Whole-cell metabolite changes after Tug1 knockdown in differentiated mouse podocytes

A stable CRISPR clone of a mouse podocyte line with reduced Tug1, a long noncoding RNA that supports expression of the mitochondrial regulator PGC-1α, was compared with cells carrying an empty pLKO control vector. Both were differentiated at 37°C before whole-cell extraction and negative-mode LC-MS.

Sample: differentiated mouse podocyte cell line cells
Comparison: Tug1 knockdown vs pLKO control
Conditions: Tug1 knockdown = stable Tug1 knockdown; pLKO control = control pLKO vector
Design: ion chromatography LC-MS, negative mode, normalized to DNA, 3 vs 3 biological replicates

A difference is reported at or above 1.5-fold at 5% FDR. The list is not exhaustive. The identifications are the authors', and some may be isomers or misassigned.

Of 123 compounds tested, 19 were higher and 22 lower in “Tug1 knockdown” than in “pLKO control”.

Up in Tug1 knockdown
{"molecule": "dUMP", "fold_change": "5.5x", "q": 0.01}
{"molecule": "Inosine", "fold_change": "4.6x", "q": 0.0006}
{"molecule": "Uridine", "fold_change": "3.1x", "q": 0.005}
{"molecule": "N-Acetylneuraminic acid", "fold_change": "2.8x", "q": 0.007}
{"molecule": "gamma-Glutamylglutamic acid", "fold_change": "2.6x", "q": 0.002}
{"molecule": "TMP", "fold_change": "2.3x", "q": 0.007}
{"molecule": "Phosphoric acid", "fold_change": "2.2x", "q": 0.005}
{"molecule": "dCMP", "fold_change": "2x", "q": 0.02}
{"molecule": "CMP-N-acetylneuraminic acid", "fold_change": "2x", "q": 0.04}
{"molecule": "Mesaconic acid", "fold_change": "2x", "q": 0.04}
{"molecule": "Pyrophosphate", "fold_change": "1.9x", "q": 0.01}
{"molecule": "Pantothenic acid", "fold_change": "1.9x", "q": 0.01}
{"molecule": "Glucaric acid", "fold_change": "1.8x", "q": 0.009}
{"molecule": "Galactaric acid", "fold_change": "1.8x", "q": 0.009}
{"molecule": "Ribonic acid", "fold_change": "1.8x", "q": 0.009}
{"molecule": "2-Hydroxyglutaric acid", "fold_change": "1.7x", "q": 0.01}
{"molecule": "Orotidine", "fold_change": "1.6x", "q": 0.01}
{"molecule": "Gluconic acid", "fold_change": "1.6x", "q": 0.005}
{"molecule": "ADP-ribose", "fold_change": "1.6x", "q": 0.02}

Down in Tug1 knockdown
{"metabolite": "Sedoheptulose 1,7-bisphosphate", "fold_change": "28x", "q": 0.0001}
{"metabolite": "Xanthylic acid", "fold_change": "9.3x", "q": "3e-05"}
{"metabolite": "Thiamine pyrophosphate", "fold_change": "6.1x", "q": 0.0003}
{"metabolite": "Phosphoserine", "fold_change": "3.3x", "q": 0.001}
{"metabolite": "IMP", "fold_change": "3.2x", "q": 0.002}
{"metabolite": "Phosphocreatine", "fold_change": "2.3x", "q": 0.007}
{"metabolite": "Glycerol 3-phosphate", "fold_change": "2.3x", "q": 0.005}
{"metabolite": "5'-Phosphoribosyl-N-formylglycinamide", "fold_change": "2.3x", "q": 0.01}
{"metabolite": "Fructose 1,6-bisphosphate", "fold_change": "2.2x", "q": 0.01}
{"metabolite": "Phosphoethanolamine", "fold_change": "2.1x", "q": 0.02}
{"metabolite": "dADP", "fold_change": "2.1x", "q": 0.03}
{"metabolite": "Glutathione", "fold_change": "2x", "q": 0.001}
{"metabolite": "ATP or dGTP", "fold_change": "1.9x", "q": 0.009}
{"metabolite": "Glutamyl-alanine", "fold_change": "1.9x", "q": 0.008}
{"metabolite": "dTDP", "fold_change": "1.8x", "q": 0.007}
{"metabolite": "Ribose 1,5-bisphosphate", "fold_change": "1.8x", "q": 0.02}
{"metabolite": "Glucose 6-phosphate", "fold_change": "1.7x", "q": 0.04}
{"metabolite": "ADP", "fold_change": "1.6x", "q": 0.01}
{"metabolite": "CTP", "fold_change": "1.6x", "q": 0.04}
{"metabolite": "Sedoheptulose 7-phosphate", "fold_change": "1.6x", "q": 0.04}
{"metabolite": "UTP", "fold_change": "1.5x", "q": 0.01}
{"metabolite": "GTP", "fold_change": "1.5x", "q": 0.01}

Pentose phosphate intermediates such as sedoheptulose 1,7-bisphosphate, sedoheptulose 7-phosphate and glucose 6-phosphate fall in the knockdown, along with thiamine pyrophosphate and nucleoside triphosphates. Nucleotide breakdown products such as dUMP, inosine and uridine rise. The knockdown is a single clone compared with a vector-control line, so clone-specific effects cannot be fully excluded.